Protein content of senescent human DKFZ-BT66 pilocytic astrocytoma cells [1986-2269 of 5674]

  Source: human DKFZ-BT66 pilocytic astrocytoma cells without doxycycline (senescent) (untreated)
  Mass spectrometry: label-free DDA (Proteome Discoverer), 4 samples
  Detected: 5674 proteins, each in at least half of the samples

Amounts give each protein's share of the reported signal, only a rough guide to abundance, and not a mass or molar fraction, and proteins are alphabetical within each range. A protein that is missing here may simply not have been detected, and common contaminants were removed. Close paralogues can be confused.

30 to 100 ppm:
Alanine--tRNA ligase, mitochondrial (AARS2) [Q5JTZ9]; Alpha-aminoadipic semialdehyde synthase, mitochondrial (AASS) [Q9UDR5]; Abl interactor 1 (ABI1) [Q8IZP0]; Lysosomal acid phosphatase (ACP2) [P11117]; Gamma-adducin (ADD3) [Q9UEY8]; Proteasomal ubiquitin receptor ADRM1 (ADRM1) [Q16186]; Glycogen debranching enzyme (AGL) [P35573]; Protein ELYS (AHCTF1) [Q8WYP5]; Aldehyde dehydrogenase X, mitochondrial (ALDH1B1) [P30837]; Alpha-1,3/1,6-mannosyltransferase ALG2 (ALG2) [Q9H553]; Alpha-ketoglutarate-dependent dioxygenase alkB homolog 7, mitochondrial (ALKBH7) [Q9BT30]; AMP deaminase 2 (AMPD2) [Q01433]; Ankyrin-3 (ANK3) [Q12955]; Amyloid beta precursor like protein 2 (APLP2) [Q06481]; MICOS complex subunit MIC27 (APOOL) [Q6UXV4]; Arfaptin-1 (ARFIP1) [P53367]; Armadillo repeat-containing X-linked protein 3 (ARMCX3) [Q9UH62]; Acid ceramidase (ASAH1) [Q13510]; Ubiquitin-like modifier-activating enzyme ATG7 (ATG7) [O95352]; Calcium-transporting ATPase type 2C member 1 (ATP2C1) [P98194].
V-type proton ATPase 16 kDa proteolipid subunit c (ATP6V0C) [P27449]; V-type proton ATPase subunit G 1 (ATP6V1G1) [O75348]; Galactosylgalactosylxylosylprotein 3-beta-glucuronosyltransferase 3 (B3GAT3) [O94766]; Branched-chain-amino-acid aminotransferase, mitochondrial (BCAT2) [O15382]; BRCA2 and CDKN1A-interacting protein (BCCIP) [Q9P287]; B-cell CLL/lymphoma 9-like protein (BCL9L) [Q86UU0]; Flavin reductase (NADPH) (BLVRB) [P30043]; BolA-like protein 2 (BOLA2) [Q9H3K6]; Ribosome biogenesis protein BOP1 (BOP1) [Q14137]; 3'(2'),5'-bisphosphate nucleotidase 1 (BPNT1) [O95861]; Golgi-resident adenosine 3',5'-bisphosphate 3'-phosphatase (BPNT2) [Q9NX62]; Protein bassoon (BSN) [Q9UPA5]; Complement C1r subcomponent (C1R) [P00736]; Carbonic anhydrase 12 (CA12) [O43570]; Peripheral plasma membrane protein CASK (CASK) [O14936]; CD151 antigen (CD151) [P48509]; Cadherin-2 (CDH2) [P19022]; Cyclin-dependent kinase 11B (CDK11B) [P21127]; CUGBP Elav-like family member 1 (CELF1) [Q92879]; Calcium homeostasis endoplasmic reticulum protein (CHERP) [Q8IWX8].
Calcineurin B homologous protein 1 (CHP1) [Q99653]; Calcium and integrin-binding protein 1 (CIB1) [Q99828]; Citron Rho-interacting kinase (CIT) [O14578]; CLIP-associating protein 1 (CLASP1) [Q7Z460]; Calmegin (CLGN) [O14967]; Mitochondrial disaggregase (CLPB) [Q9H078]; Clathrin light chain B (CLTB) [P09497]; Carboxymethylenebutenolidase homolog (CMBL) [Q96DG6]; UMP-CMP kinase 2, mitochondrial (CMPK2) [Q5EBM0]; Protein canopy homolog 3 (CNPY3) [Q9BT09]; Bifunctional coenzyme A synthase (COASY) [Q13057]; COP9 signalosome complex subunit 3 (COPS3) [Q9UNS2]; COP9 signalosome complex subunit 6 (COPS6) [Q7L5N1]; COP9 signalosome complex subunit 8 (COPS8) [Q99627]; Cytochrome c oxidase copper chaperone (COX17) [Q14061]; Carboxypeptidase Q (CPQ) [Q9Y646]; Tyrosine-protein kinase CSK (CSK) [P41240]; Cleavage stimulation factor subunit 1 (CSTF1) [Q05048]; Cleavage stimulation factor subunit 2 (CSTF2) [P33240]; C-terminal-binding protein 2 (CTBP2) [P56545].
Collagen triple helix repeat-containing protein 1 (CTHRC1) [Q96CG8]; Beta-catenin-like protein 1 (CTNNBL1) [Q8WYA6]; Cytochrome b5 (CYB5A) [P00167]; CYFIP-related Rac1 interactor B (CYRIB) [Q9NUQ9]; Dynactin subunit 3 (DCTN3) [O75935]; L-xylulose reductase (DCXR) [Q7Z4W1]; DDRGK domain-containing protein 1 (DDRGK1) [Q96HY6]; ATP-dependent RNA helicase DDX18 (DDX18) [Q9NVP1]; Probable ATP-dependent RNA helicase DDX27 (DDX27) [Q96GQ7]; DENN domain-containing protein 4C (DENND4C) [Q5VZ89]; DNA fragmentation factor subunit alpha (DFFA) [O00273]; 7-dehydrocholesterol reductase (DHCR7) [Q9UBM7]; Exosome complex exonuclease RRP44 (DIS3) [Q9Y2L1]; DnaJ homolog subfamily C member 8 (DNAJC8) [O75937]; Dynein light chain roadblock-type 1 (DYNLRB1) [Q9NP97]; Endothelial cell-specific chemotaxis regulator (ECSCR) [Q19T08]; EGF-like repeat and discoidin I-like domain-containing protein 3 (EDIL3) [O43854]; Eukaryotic translation initiation factor 1A, X-chromosomal (EIF1AX) [P47813]; Eukaryotic translation initiation factor 1A, Y-chromosomal (EIF1AY) [O14602]; Translation initiation factor eIF2B subunit alpha (EIF2B1) [Q14232].
Translation initiation factor eIF2B subunit delta (EIF2B4) [Q9UI10]; Eukaryotic translation initiation factor 4E-binding protein 1 (EIF4EBP1) [Q13541]; BRCA2-interacting transcriptional repressor EMSY (EMSY) [Q7Z589]; Endonuclease domain-containing 1 protein (ENDOD1) [O94919]; Epidermal growth factor receptor substrate 15 (EPS15) [P42566]; Epidermal growth factor receptor substrate 15-like 1 (EPS15L1) [Q9UBC2]; Exosome complex component MTR3 (EXOSC6) [Q5RKV6]; Fatty acid-binding protein 5 (FABP5) [Q01469]; Oxaloacetate tautomerase FAHD1, mitochondrial (FAHD1) [Q6P587]; Oxaloacetate tautomerase FAHD2A, mitochondrial (FAHD2A) [Q96GK7]; Protein FAM136A (FAM136A) [Q96C01]; Protein FAM50A (FAM50A) [Q14320]; Tumor necrosis factor receptor superfamily member 6 (FAS) [P25445]; Peptidyl-prolyl cis-trans isomerase FKBP8 (FKBP8) [Q14318]; Formin-like protein 3 (FMNL3) [Q8IVF7]; Forkhead box protein K1 (FOXK1) [P85037]; Follistatin-related protein 1 (FSTL1) [Q12841]; Alpha-ketoglutarate-dependent dioxygenase FTO (FTO) [Q9C0B1]; GDP-fucose protein O-fucosyltransferase 4 (FUT11) [Q495W5]; Gem-associated protein 5 (GEMIN5) [Q8TEQ6].
GRB10-interacting GYF protein 2 (GIGYF2) [Q6Y7W6]; Golgi membrane protein 1 (GOLM1) [Q8NBJ4]; Phospholipid hydroperoxide glutathione peroxidase GPX4 (GPX4) [P36969]; G-rich sequence factor 1 (GRSF1) [Q12849]; Gasdermin-E (GSDME) [O60443]; General transcription factor IIF subunit 1 (GTF2F1) [P35269]; Histone H3.3 (H3-3A) [P84243]; Histidine--tRNA ligase, mitochondrial (HARS2) [P49590]; Histone acetyltransferase type B catalytic subunit (HAT1) [O14929]; Hepatoma-derived growth factor-related protein 3 (HDGFL3) [Q9Y3E1]; High mobility group protein B3 (HMGB3) [O15347]; Insulin-like growth factor-binding protein 7 (IGFBP7) [Q16270]; Interleukin-11 (IL11) [P20809]; Inositol monophosphatase 1 (IMPA1) [P29218]; Importin-9 (IPO9) [Q96P70]; Interferon regulatory factor 2-binding protein 2 (IRF2BP2) [Q7Z5L9]; Ubiquitin-like protein ISG15 (ISG15) [P05161]; Lysine-specific histone demethylase 1A (KDM1A) [O60341]; 3-ketodihydrosphingosine reductase (KDSR) [Q06136]; Kinesin-like protein KIF13B (KIF13B) [Q9NQT8].
Kinesin-like protein KIFC1 (KIFC1) [Q9BW19]; Importin subunit alpha-1 (KPNA2) [P52292]; Kynurenine--oxoglutarate transaminase 3 (KYAT3) [Q6YP21]; Leucine--tRNA ligase, mitochondrial (LARS2) [Q15031]; Inner nuclear membrane protein Man1 (LEMD3) [Q9Y2U8]; LIM and senescent cell antigen-like-containing domain protein 1 (LIMS1) [P48059]; Protein lin-7 homolog C (LIN7C) [Q9NUP9]; LIM domain only protein 7 (LMO7) [Q8WWI1]; Lipoma-preferred partner (LPP) [Q93052]; U6 snRNA-associated Sm-like protein LSm3 (LSM3) [P62310]; U6 snRNA-associated Sm-like protein LSm6 (LSM6) [P62312]; Latent-transforming growth factor beta-binding protein 2 (LTBP2) [Q14767]; Acyl-protein thioesterase 1 (LYPLA1) [O75608]; Mitotic spindle assembly checkpoint protein MAD1 (MAD1L1) [Q9Y6D9]; MAP7 domain-containing protein 1 (MAP7D1) [Q3KQU3]; MICOS complex subunit MIC13 (MICOS13) [Q5XKP0]; Large ribosomal subunit protein uL13m (MRPL13) [Q9BYD1]; Large ribosomal subunit protein bL19m (MRPL19) [P49406]; Large ribosomal subunit protein uL24m (MRPL24) [Q96A35]; Large ribosomal subunit protein mL45 (MRPL45) [Q9BRJ2].
Small ribosomal subunit protein mS26 (MRPS26) [Q9BYN8]; Small ribosomal subunit protein mS31 (MRPS31) [Q92665]; N-alpha-acetyltransferase 10 (NAA10) [P41227]; Alpha-N-acetylgalactosaminidase (NAGA) [P17050]; Probable N-acetyltransferase 14 (NAT14) [Q8WUY8]; Nuclear cap-binding protein subunit 3 (NCBP3) [Q53F19]; NADH dehydrogenase [ubiquinone] 1 alpha subcomplex assembly factor 3 (NDUFAF3) [Q9BU61]; NADH dehydrogenase [ubiquinone] 1 beta subcomplex subunit 1 (NDUFB1) [O75438]; NADH dehydrogenase [ubiquinone] 1 beta subcomplex subunit 3 (NDUFB3) [O43676]; NADH dehydrogenase [ubiquinone] iron-sulfur protein 4, mitochondrial (NDUFS4) [O43181]; Nectin-2 (NECTIN2) [Q92692]; Negative elongation factor A (NELFA) [Q9H3P2]; Nuclear factor NF-kappa-B p105 subunit (NFKB1) [P19838]; NIF3-like protein 1 (NIF3L1) [Q9GZT8]; Omega-amidase NIT2 (NIT2) [Q9NQR4]; Nucleoside diphosphate kinase 3 (NME3) [Q13232]; Nucleolar and coiled-body phosphoprotein 1 (NOLC1) [Q14978]; Ribosyldihydronicotinamide dehydrogenase [quinone] (NQO2) [P16083]; GTPase NRas (NRAS) [P01111]; Cancer-related nucleoside-triphosphatase (NTPCR) [Q9BSD7].
Oxidized purine nucleoside triphosphate hydrolase (NUDT1) [P36639]; FMR1-interacting protein NUFIP2 (NUFIP2) [Q7Z417]; Nucleoporin NUP188 (NUP188) [Q5SRE5]; Nucleoporin Nup37 (NUP37) [Q8NFH4]; Nuclear pore complex protein Nup50 (NUP50) [Q9UKX7]; UDP-N-acetylglucosamine--peptide N-acetylglucosaminyltransferase 110 kDa subunit (OGT) [O15294]; Alpha-parvin (PARVA) [Q9NVD7]; Myomegalin (PDE4DIP) [Q5VU43]; Pyruvate dehydrogenase protein X component, mitochondrial (PDHX) [O00330]; Xaa-Pro dipeptidase (PEPD) [P12955]; Peroxisomal membrane protein PEX14 (PEX14) [O75381]; Prefoldin subunit 1 (PFDN1) [O60925]; Prefoldin subunit 5 (PFDN5) [Q99471]; Phosphopentomutase (PGM2) [Q96G03]; Pleckstrin homology-like domain family B member 1 (PHLDB1) [Q86UU1]; Phosphatidylinositol-binding clathrin assembly protein (PICALM) [Q13492]; GPI-anchor transamidase (PIGK) [Q92643]; GPI-anchor transamidase component PIGT (PIGT) [Q969N2]; Peptidyl-prolyl cis-trans isomerase NIMA-interacting 1 (PIN1) [Q13526]; Phosphatidylinositol transfer protein beta isoform (PITPNB) [P48739].
Serine/threonine-protein kinase N1 (PKN1) [Q16512]; Serine/threonine-protein kinase N2 (PKN2) [Q16513]; Plasminogen receptor (KT) (PLGRKT) [Q9HBL7]; Perilipin-2 (PLIN2) [Q99541]; Pleiotropic regulator 1 (PLRG1) [O43660]; Peptidyl-prolyl cis-trans isomerase D (PPID) [Q08752]; Protein phosphatase 1 regulatory subunit 7 (PPP1R7) [Q15435]; Serine/threonine-protein phosphatase 2A 56 kDa regulatory subunit delta isoform (PPP2R5D) [Q14738]; Lysosomal Pro-X carboxypeptidase (PRCP) [P42785]; Guanine nucleotide-exchange factor SEC12 (PREB) [Q9HCU5]; Prolyl endopeptidase (PREP) [P48147]; 5'-AMP-activated protein kinase catalytic subunit alpha-1 (PRKAA1) [Q13131]; 5'-AMP-activated protein kinase subunit gamma-1 (PRKAG1) [P54619]; cAMP-dependent protein kinase type II-beta regulatory subunit (PRKAR2B) [P31323]; U4/U6 small nuclear ribonucleoprotein Prp31 (PRPF31) [Q8WWY3]; Protein PRRC2C (PRRC2C) [Q9Y520]; Focal adhesion kinase 1 (PTK2) [Q05397]; Tyrosine-protein phosphatase non-receptor type 11 (PTPN11) [Q06124]; Tyrosine-protein phosphatase non-receptor type 12 (PTPN12) [Q05209]; Sulfhydryl oxidase 2 (QSOX2) [Q6ZRP7].
Ras-related protein Rab-1A (RAB1A) [P62820]; Ras-related protein Rap-2b (RAP2B) [P61225]; Retinol-binding protein 1 (RBP1) [P09455]; RNA exonuclease 1 homolog (REXO1) [Q8N1G1]; Oligoribonuclease, mitochondrial (REXO2) [Q9Y3B8]; Replication factor C subunit 2 (RFC2) [P35250]; Raftlin (RFTN1) [Q14699]; Rho-related GTP-binding protein RhoC (RHOC) [P08134]; Mitochondrial Rho GTPase 2 (RHOT2) [Q8IXI1]; Regulator of microtubule dynamics protein 1 (RMDN1) [Q96DB5]; Large ribosomal subunit protein eL34 (RPL34) [P49207]; Large ribosomal subunit protein eL33 (RPL35A) [P18077]; Ribosomal protein eL42-like (RPL36AL) [Q969Q0]; Ribosomal protein eS27-like (RPS27L) [Q71UM5]; Ribosomal protein S6 kinase alpha-3 (RPS6KA3) [P51812]; Small COPII coat GTPase SAR1B (SAR1B) [Q9Y6B6]; Secretory carrier-associated membrane protein 1 (SCAMP1) [O15126]; N-terminal kinase-like protein (SCYL1) [Q96KG9]; Stromal cell-derived factor 2 (SDF2) [Q99470]; Protein transport protein Sec23B (SEC23B) [Q15437].
Nucleoporin SEH1 (SEH1L) [Q96EE3]; Selenoprotein F (SELENOF) [O60613]; Selenoprotein H (SELENOH) [Q8IZQ5]; Semaphorin-3C (SEMA3C) [Q99985]; Selenide, water dikinase 1 (SEPHS1) [P49903]; Histone-lysine N-methyltransferase SETD7 (SETD7) [Q8WTS6]; SH3 domain-binding protein 1 (SH3BP1) [Q9Y3L3]; SHC-transforming protein 1 (SHC1) [P29353]; Signal-induced proliferation-associated 1-like protein 3 (SIPA1L3) [O60292]; Neutral amino acid transporter B(0) (SLC1A5) [Q15758]; Mitochondrial carnitine/acylcarnitine carrier protein (SLC25A20) [O43772]; Mitochondrial glutamate carrier 1 (SLC25A22) [Q9H936]; Schlafen family member 5 (SLFN5) [Q08AF3]; Sphingomyelin phosphodiesterase 4 (SMPD4) [Q9NXE4]; Synaptosomal-associated protein 23 (SNAP23) [O00161]; U5 small nuclear ribonucleoprotein 40 kDa protein (SNRNP40) [Q96DI7]; Small nuclear ribonucleoprotein G (SNRPG) [P62308]; Sorting nexin-8 (SNX8) [Q9Y5X2]; Sorbitol dehydrogenase (SORD) [Q00796]; SPATS2-like protein (SPATS2L) [Q9NUQ6].
Signal peptidase complex subunit 1 (SPCS1) [Q9Y6A9]; Protein spinster homolog 1 (SPNS1) [Q9H2V7]; Translocon-associated protein subunit gamma (SSR3) [Q9UNL2]; Metalloreductase STEAP3 (STEAP3) [Q658P3]; SURP and G-patch domain-containing protein 2 (SUGP2) [Q8IX01]; ATP-dependent RNA helicase SUPV3L1, mitochondrial (SUPV3L1) [Q8IYB8]; Synaptogyrin-2 (SYNGR2) [O43760]; Threonine--tRNA ligase, mitochondrial (TARS2) [Q9BW92]; TBC1 domain family member 15 (TBC1D15) [Q8TC07]; FAST kinase domain-containing protein 4 (TBRG4) [Q969Z0]; Transcription factor A, mitochondrial (TFAM) [Q00059]; THO complex subunit 2 (THOC2) [Q8NI27]; Fructose-2,6-bisphosphatase TIGAR (TIGAR) [Q9NQ88]; Mitochondrial import inner membrane translocase subunit Tim22 (TIMM22) [Q9Y584]; Calcium load-activated calcium channel (TMCO1) [Q9UM00]; Transmembrane protein 132A (TMEM132A) [Q24JP5]; Protein kish-A (TMEM167A) [Q8TBQ9]; Protein O-mannosyl-transferase TMTC3 (TMTC3) [Q6ZXV5]; Thioredoxin-related transmembrane protein 4 (TMX4) [Q9H1E5]; Transportin-2 (TNPO2) [O14787].
DNA topoisomerase 2-alpha (TOP2A) [P11388]; Trophoblast glycoprotein (TPBG) [Q13641]; Transformer-2 protein homolog alpha (TRA2A) [Q13595]; E3 ubiquitin/ISG15 ligase TRIM25 (TRIM25) [Q14258]; TRIO and F-actin-binding protein (TRIOBP) [Q9H2D6]; Translin (TSN) [Q15631]; Gamma-tubulin complex component 3 (TUBGCP3) [Q96CW5]; U2 snRNP-associated SURP motif-containing protein (U2SURP) [O15042]; Ubiquitin-conjugating enzyme E2 A (UBE2A) [P49459]; Ubiquitin-conjugating enzyme E2 K (UBE2K) [P61086]; E3 ubiquitin-protein ligase UHRF1 (UHRF1) [Q96T88]; Uridine 5'-monophosphate synthase (UMPS) [P11172]; Ubiquinol-cytochrome c reductase complex assembly factor 2 (UQCC2) [Q9BRT2]; Ubiquitin carboxyl-terminal hydrolase 39 (USP39) [Q53GS9]; Vasodilator-stimulated phosphoprotein (VASP) [P50552]; Prefoldin subunit 3 (VBP1) [P61758]; Vacuolar protein sorting-associated protein 4B (VPS4B) [O75351]; WD repeat-containing protein 5 (WDR5) [P61964]; Serine/threonine-protein kinase WNK1 (WNK1) [Q9H4A3]; ATPase WRNIP1 (WRNIP1) [Q96S55].
Exportin-7 (XPO7) [Q9UIA9]; YTH domain-containing family protein 2 (YTHDF2) [Q9Y5A9]; DBIRD complex subunit ZNF326 (ZNF326) [Q5BKZ1]; Zinc finger protein 687 (ZNF687) [Q8N1G0].